## cotE (Spore coat protein E) in Bacillus subtilis [P14016]

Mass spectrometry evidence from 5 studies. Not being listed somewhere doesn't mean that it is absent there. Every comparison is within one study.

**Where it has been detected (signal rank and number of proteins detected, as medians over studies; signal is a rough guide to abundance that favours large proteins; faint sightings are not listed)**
- spores	no. 2 of 1500 (2 studies, 2 to 3)
- endospores	no. 3 of 140 (1 study)
- spores and germinating cells	no. 260 of 1500 (1 study)

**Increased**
- ymcA deletion vs wild type, late exponential phase [Bacillus subtilis 168 cells grown in LB]: 7x (n=4)
- ymcA deletion vs (p)ppGpp0 parent, late exponential phase [Bacillus subtilis 168 cells grown in LB]: quantified only in ppGpp0 ΔymcA late exp. (n=4)